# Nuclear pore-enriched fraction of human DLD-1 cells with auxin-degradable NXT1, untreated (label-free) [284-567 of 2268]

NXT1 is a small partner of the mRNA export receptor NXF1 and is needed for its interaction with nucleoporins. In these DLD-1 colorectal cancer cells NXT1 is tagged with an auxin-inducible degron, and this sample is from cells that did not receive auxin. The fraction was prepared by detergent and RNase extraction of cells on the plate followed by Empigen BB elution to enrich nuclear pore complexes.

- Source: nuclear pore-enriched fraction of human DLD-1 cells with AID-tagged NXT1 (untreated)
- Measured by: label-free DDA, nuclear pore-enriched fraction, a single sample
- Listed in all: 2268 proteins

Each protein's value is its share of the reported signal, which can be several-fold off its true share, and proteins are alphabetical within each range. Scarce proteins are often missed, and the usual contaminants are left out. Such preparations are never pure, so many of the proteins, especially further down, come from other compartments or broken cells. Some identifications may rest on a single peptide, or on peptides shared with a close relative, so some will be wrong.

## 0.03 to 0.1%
{"gene": "AAAS", "accession": "Q9NRG9"}
{"gene": "AATF", "accession": "Q9NY61"}
{"gene": "ABLIM1", "accession": "O14639"}
{"gene": "ADAR", "accession": "P55265"}
{"gene": "AFDN", "accession": "P55196"}
{"gene": "AHCTF1", "accession": "Q8WYP5"}
{"gene": "AIMP1", "accession": "Q12904"}
{"gene": "AKAP9", "accession": "Q99996"}
{"gene": "AP2A2", "accession": "O94973"}
{"gene": "ARGLU1", "accession": "Q9NWB6"}
{"gene": "ARPC5", "accession": "O15511"}
{"gene": "BANF1", "accession": "O75531"}
{"gene": "BRD2", "accession": "P25440"}
{"gene": "BRD4", "accession": "O60885"}
{"gene": "CBX3", "accession": "Q13185"}
{"gene": "CD59", "accession": "P13987"}
{"gene": "CDC42BPB", "accession": "Q9Y5S2"}
{"gene": "CDC5L", "accession": "Q99459"}
{"gene": "CDCP1", "accession": "Q9H5V8"}
{"gene": "CDH1", "accession": "P12830"}
{"gene": "CIRBP", "accession": "Q14011"}
{"gene": "CLIP2", "accession": "Q9UDT6"}
{"gene": "CLTC", "accession": "Q00610"}
{"gene": "CMAS", "accession": "Q8NFW8"}
{"gene": "CPSF7", "accession": "Q8N684"}
{"gene": "CSTF1", "accession": "Q05048"}
{"gene": "CTNNA1", "accession": "P35221"}
{"gene": "DARS1", "accession": "P14868"}
{"gene": "DBNL", "accession": "Q9UJU6"}
{"gene": "DDB1", "accession": "Q16531"}
{"gene": "DDX46", "accession": "Q7L014"}
{"gene": "DDX47", "accession": "Q9H0S4"}
{"gene": "DDX6", "accession": "P26196"}
{"gene": "DLG1", "accession": "Q12959"}
{"gene": "DNTTIP2", "accession": "Q5QJE6"}
{"gene": "DPF2", "accession": "Q92785"}
{"gene": "EEF1A1", "accession": "P68104"}
{"gene": "EEF1A2", "accession": "Q05639"}
{"gene": "EIF2S2", "accession": "P20042"}
{"gene": "EP400", "accession": "Q96L91"}
{"gene": "EVPL", "accession": "Q92817"}
{"gene": "EXOSC10", "accession": "Q01780"}
{"gene": "FAM83H", "accession": "Q6ZRV2"}
{"gene": "FARSB", "accession": "Q9NSD9"}
{"gene": "FAT1", "accession": "Q14517"}
{"gene": "FEN1", "accession": "P39748"}
{"gene": "FIP1L1", "accession": "Q6UN15"}
{"gene": "GATAD2B", "accession": "Q8WXI9"}
{"gene": "GRHL2", "accession": "Q6ISB3"}
{"gene": "GTF3C1", "accession": "Q12789"}
{"gene": "GTF3C2", "accession": "Q8WUA4"}
{"gene": "GTF3C4", "accession": "Q9UKN8"}
{"gene": "H1-3", "accession": "P16402"}
{"gene": "H1-4", "accession": "P10412"}
{"gene": "HDAC2", "accession": "Q92769"}
{"gene": "HMGN1", "accession": "P05114"}
{"gene": "HMGN2", "accession": "P05204"}
{"gene": "IK", "accession": "Q13123"}
{"gene": "IMPDH2", "accession": "P12268"}
{"gene": "KARS1", "accession": "Q15046"}
{"gene": "KDM2A", "accession": "Q9Y2K7"}
{"gene": "KIAA1217", "accession": "Q5T5P2"}
{"gene": "KIF2C", "accession": "Q99661"}
{"gene": "KIF4A", "accession": "O95239"}
{"gene": "LGALS3", "accession": "P17931"}
{"gene": "LGALS8", "accession": "O00214"}
{"gene": "LLGL2", "accession": "Q6P1M3"}
{"gene": "MAP7", "accession": "Q14244"}
{"gene": "MDC1", "accession": "Q14676"}
{"gene": "MED1", "accession": "Q15648"}
{"gene": "MED14", "accession": "O60244"}
{"gene": "METAP1", "accession": "P53582"}
{"gene": "MLLT3", "accession": "P42568"}
{"gene": "MORC2", "accession": "Q9Y6X9"}
{"gene": "MPHOSPH10", "accession": "O00566"}
{"gene": "MPHOSPH8", "accession": "Q99549"}
{"gene": "MTDH", "accession": "Q86UE4"}
{"gene": "MYH10", "accession": "P35580"}
{"gene": "MYL6", "accession": "P60660"}
{"gene": "NBN", "accession": "O60934"}
{"gene": "NCOA5", "accession": "Q9HCD5"}
{"gene": "NOL11", "accession": "Q9H8H0"}
{"gene": "NOL6", "accession": "Q9H6R4"}
{"gene": "NUP107", "accession": "P57740"}
{"gene": "NUP188", "accession": "Q5SRE5"}
{"gene": "NUP35", "accession": "Q8NFH5"}
{"gene": "NUP37", "accession": "Q8NFH4"}
{"gene": "NUP43", "accession": "Q8NFH3"}
{"gene": "NUP50", "accession": "Q9UKX7"}
{"gene": "NUP58", "accession": "Q9BVL2"}
{"gene": "PATJ", "accession": "Q8NI35"}
{"gene": "PBRM1", "accession": "Q86U86"}
{"gene": "PCBP1", "accession": "Q15365"}
{"gene": "PCF11", "accession": "O94913"}
{"gene": "PCNT", "accession": "O95613"}
{"gene": "PHF3", "accession": "Q92576"}
{"gene": "PHLDB2", "accession": "Q86SQ0"}
{"gene": "PLRG1", "accession": "O43660"}
{"gene": "PNN", "accession": "Q9H307"}
{"gene": "POGZ", "accession": "Q7Z3K3"}
{"gene": "PPHLN1", "accession": "Q8NEY8"}
{"gene": "PPP1R10", "accession": "Q96QC0"}
{"gene": "PPP1R12A", "accession": "O14974"}
{"gene": "PRKDC", "accession": "P78527"}
{"gene": "PRPF4", "accession": "O43172"}
{"gene": "PRSS23", "accession": "O95084"}
{"gene": "QARS1", "accession": "P47897"}
{"gene": "RAD21", "accession": "O60216"}
{"gene": "RAD23B", "accession": "P54727"}
{"gene": "RANGAP1", "accession": "P46060"}
{"gene": "RARS1", "accession": "P54136"}
{"gene": "RBM26", "accession": "Q5T8P6"}
{"gene": "RCC1", "accession": "P18754"}
{"gene": "RIF1", "accession": "Q5UIP0"}
{"gene": "RNF20", "accession": "Q5VTR2"}
{"gene": "RNPS1", "accession": "Q15287"}
{"gene": "RPN1", "accession": "P04843"}
{"gene": "RRBP1", "accession": "Q9P2E9"}
{"gene": "RSL1D1", "accession": "O76021"}
{"gene": "RTCB", "accession": "Q9Y3I0"}
{"gene": "RUVBL2", "accession": "Q9Y230"}
{"gene": "SART1", "accession": "O43290"}
{"gene": "SCEL", "accession": "O95171"}
{"gene": "SEC13", "accession": "P55735"}
{"gene": "SEH1L", "accession": "Q96EE3"}
{"gene": "SEPTIN10", "accession": "Q9P0V9"}
{"gene": "SEPTIN8", "accession": "Q92599"}
{"gene": "SERBP1", "accession": "Q8NC51"}
{"gene": "SF1", "accession": "Q15637"}
{"gene": "SF3A1", "accession": "Q15459"}
{"gene": "SH3BGRL2", "accession": "Q9UJC5"}
{"gene": "SH3KBP1", "accession": "Q96B97"}
{"gene": "SIN3A", "accession": "Q96ST3"}
{"gene": "SMU1", "accession": "Q2TAY7"}
{"gene": "SND1", "accession": "Q7KZF4"}
{"gene": "SNRPD3", "accession": "P62318"}
{"gene": "SON", "accession": "P18583"}
{"gene": "SRBD1", "accession": "Q8N5C6"}
{"gene": "SRSF11", "accession": "Q05519"}
{"gene": "TACSTD2", "accession": "P09758"}
{"gene": "TAF5", "accession": "Q15542"}
{"gene": "TASOR", "accession": "Q9UK61"}
{"gene": "THOC3", "accession": "Q96J01"}
{"gene": "TMOD3", "accession": "Q9NYL9"}
{"gene": "TNKS1BP1", "accession": "Q9C0C2"}
{"gene": "TPX2", "accession": "Q9ULW0"}
{"gene": "TRIM25", "accession": "Q14258"}
{"gene": "TWF1", "accession": "Q12792"}
{"gene": "U2AF2", "accession": "P26368"}
{"gene": "USP39", "accession": "Q53GS9"}
{"gene": "UTP15", "accession": "Q8TED0"}
{"gene": "UTP4", "accession": "Q969X6"}
{"gene": "VASP", "accession": "P50552"}
{"gene": "VILL", "accession": "O15195"}
{"gene": "WDR75", "accession": "Q8IWA0"}
{"gene": "WDR82", "accession": "Q6UXN9"}
{"gene": "XRCC1", "accession": "P18887"}
{"gene": "XRCC5", "accession": "P13010"}
{"gene": "XRCC6", "accession": "P12956"}
{"gene": "XRN2", "accession": "Q9H0D6"}
{"gene": "YARS1", "accession": "P54577"}
{"gene": "ZC3H11A", "accession": "O75152"}
{"gene": "ZMYM2", "accession": "Q9UBW7"}
{"gene": "ZMYND8", "accession": "Q9ULU4"}
{"gene": "ZNF185", "accession": "O15231"}
{"gene": "ZNF207", "accession": "O43670"}

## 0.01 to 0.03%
{"symbol": "ABI1", "protein_id": "Q8IZP0"}
{"symbol": "ACTBL2", "protein_id": "Q562R1"}
{"symbol": "AIFM1", "protein_id": "O95831"}
{"symbol": "ANXA2", "protein_id": "P07355"}
{"symbol": "AP2A1", "protein_id": "O95782"}
{"symbol": "AP2M1", "protein_id": "Q96CW1"}
{"symbol": "API5", "protein_id": "Q9BZZ5"}
{"symbol": "ARHGAP32", "protein_id": "A7KAX9"}
{"symbol": "ARID2", "protein_id": "Q68CP9"}
{"symbol": "ASH2L", "protein_id": "Q9UBL3"}
{"symbol": "ATXN2", "protein_id": "Q99700"}
{"symbol": "BRD8", "protein_id": "Q9H0E9"}
{"symbol": "CDC42BPA", "protein_id": "Q5VT25"}
{"symbol": "CENPF", "protein_id": "P49454"}
{"symbol": "CHD1", "protein_id": "O14646"}
{"symbol": "CHD8", "protein_id": "Q9HCK8"}
{"symbol": "CPSF2", "protein_id": "Q9P2I0"}
{"symbol": "CSRP2", "protein_id": "Q16527"}
{"symbol": "CSTF2", "protein_id": "P33240"}
{"symbol": "CTNNB1", "protein_id": "P35222"}
{"symbol": "DAZAP1", "protein_id": "Q96EP5"}
{"symbol": "DDX18", "protein_id": "Q9NVP1"}
{"symbol": "DDX24", "protein_id": "Q9GZR7"}
{"symbol": "DDX39B", "protein_id": "Q13838"}
{"symbol": "DNAJA3", "protein_id": "Q96EY1"}
{"symbol": "DPYSL2", "protein_id": "Q16555"}
{"symbol": "EED", "protein_id": "O75530"}
{"symbol": "EEF2", "protein_id": "P13639"}
{"symbol": "EIF2S1", "protein_id": "P05198"}
{"symbol": "EIF2S3", "protein_id": "P41091"}
{"symbol": "EIF4A3", "protein_id": "P38919"}
{"symbol": "EIF5B", "protein_id": "O60841"}
{"symbol": "EIF6", "protein_id": "P56537"}
{"symbol": "EMG1", "protein_id": "Q92979"}
{"symbol": "EPB41", "protein_id": "P11171"}
{"symbol": "EPB41L2", "protein_id": "O43491"}
{"symbol": "ERC1", "protein_id": "Q8IUD2"}
{"symbol": "ERCC3", "protein_id": "P19447"}
{"symbol": "ERH", "protein_id": "P84090"}
{"symbol": "FXR1", "protein_id": "P51114"}
{"symbol": "GLYR1", "protein_id": "Q49A26"}
{"symbol": "GTF2I", "protein_id": "P78347"}
{"symbol": "GTF3C3", "protein_id": "Q9Y5Q9"}
{"symbol": "GTF3C5", "protein_id": "Q9Y5Q8"}
{"symbol": "HNRNPM", "protein_id": "P52272"}
{"symbol": "HSPA14", "protein_id": "Q0VDF9"}
{"symbol": "ITGB4", "protein_id": "P16144"}
{"symbol": "IWS1", "protein_id": "Q96ST2"}
{"symbol": "KIF23", "protein_id": "Q02241"}
{"symbol": "LSR", "protein_id": "Q86X29"}
{"symbol": "LUC7L3", "protein_id": "O95232"}
{"symbol": "LYAR", "protein_id": "Q9NX58"}
{"symbol": "MAP2", "protein_id": "P11137"}
{"symbol": "MARS1", "protein_id": "P56192"}
{"symbol": "MCM3AP", "protein_id": "O60318"}
{"symbol": "MED12", "protein_id": "Q93074"}
{"symbol": "MED17", "protein_id": "Q9NVC6"}
{"symbol": "MYADM", "protein_id": "Q96S97"}
{"symbol": "MYH14", "protein_id": "Q7Z406"}
{"symbol": "MYO18A", "protein_id": "Q92614"}
{"symbol": "NFIB", "protein_id": "O00712"}
{"symbol": "NHS", "protein_id": "Q6T4R5"}
{"symbol": "NIPBL", "protein_id": "Q6KC79"}
{"symbol": "NKRF", "protein_id": "O15226"}
{"symbol": "NOL10", "protein_id": "Q9BSC4"}
{"symbol": "NOL8", "protein_id": "Q76FK4"}
{"symbol": "NSD3", "protein_id": "Q9BZ95"}
{"symbol": "PDLIM5", "protein_id": "Q96HC4"}
{"symbol": "PLCB3", "protein_id": "Q01970"}
{"symbol": "PLEKHA5", "protein_id": "Q9HAU0"}
{"symbol": "POLR1B", "protein_id": "Q9H9Y6"}
{"symbol": "POLR1G", "protein_id": "O15446"}
{"symbol": "PRKAR2A", "protein_id": "P13861"}
{"symbol": "PRP4K", "protein_id": "Q13523"}
{"symbol": "RAI14", "protein_id": "Q9P0K7"}
{"symbol": "RBBP5", "protein_id": "Q15291"}
{"symbol": "RBM27", "protein_id": "Q9P2N5"}
{"symbol": "RBM33", "protein_id": "Q96EV2"}
{"symbol": "RDX", "protein_id": "P35241"}
{"symbol": "RFC2", "protein_id": "P35250"}
{"symbol": "RING1", "protein_id": "Q06587"}
{"symbol": "RNF40", "protein_id": "O75150"}
{"symbol": "RPL3", "protein_id": "P39023"}
{"symbol": "RPL4", "protein_id": "P36578"}
{"symbol": "RPS2", "protein_id": "P15880"}
{"symbol": "RPS3A", "protein_id": "P61247"}
{"symbol": "RRP15", "protein_id": "Q9Y3B9"}
{"symbol": "RUNX2", "protein_id": "Q13950"}
{"symbol": "SARG", "protein_id": "Q9BW04"}
{"symbol": "SMARCA2", "protein_id": "P51531"}
{"symbol": "SMARCD1", "protein_id": "Q96GM5"}
{"symbol": "SNRPA", "protein_id": "P09012"}
{"symbol": "SNRPC", "protein_id": "P09234"}
{"symbol": "SNRPD2", "protein_id": "P62316"}
{"symbol": "SNRPF", "protein_id": "P62306"}
{"symbol": "SQSTM1", "protein_id": "Q13501"}
{"symbol": "SRRT", "protein_id": "Q9BXP5"}
{"symbol": "SRSF1", "protein_id": "Q07955"}
{"symbol": "SRSF7", "protein_id": "Q16629"}
{"symbol": "SSBP1", "protein_id": "Q04837"}
{"symbol": "STAG2", "protein_id": "Q8N3U4"}
{"symbol": "STT3B", "protein_id": "Q8TCJ2"}
{"symbol": "SUPT5H", "protein_id": "O00267"}
{"symbol": "SUZ12", "protein_id": "Q15022"}
{"symbol": "TAF4", "protein_id": "O00268"}
{"symbol": "TAF6", "protein_id": "P49848"}
{"symbol": "TJP3", "protein_id": "O95049"}
{"symbol": "TMEM209", "protein_id": "Q96SK2"}
{"symbol": "TOX4", "protein_id": "O94842"}
{"symbol": "TRIOBP", "protein_id": "Q9H2D6"}
{"symbol": "TRRAP", "protein_id": "Q9Y4A5"}
{"symbol": "UBAP2L", "protein_id": "Q14157"}
{"symbol": "USP6NL", "protein_id": "Q92738"}
{"symbol": "UTP25", "protein_id": "Q68CQ4"}
{"symbol": "VDAC1", "protein_id": "P21796"}
{"symbol": "WBP11", "protein_id": "Q9Y2W2"}
{"symbol": "WTAP", "protein_id": "Q15007"}
{"symbol": "ZC3H4", "protein_id": "Q9UPT8"}